Dihexose

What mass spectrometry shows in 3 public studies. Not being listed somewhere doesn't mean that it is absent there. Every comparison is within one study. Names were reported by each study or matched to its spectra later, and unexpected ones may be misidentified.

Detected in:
pancreas (Homo sapiens)  1 study
cerebral cortex (Mus musculus)  1 study
feces (Mus musculus)  1 study

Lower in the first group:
feces of adult C57BL/6 mice | Altered Schaedler Flora colonization vs germ-free | 8.7× (n=7)
feces of adult C57BL/6 mice | specific-pathogen-free microbiota vs germ-free | 7.2× (n=6)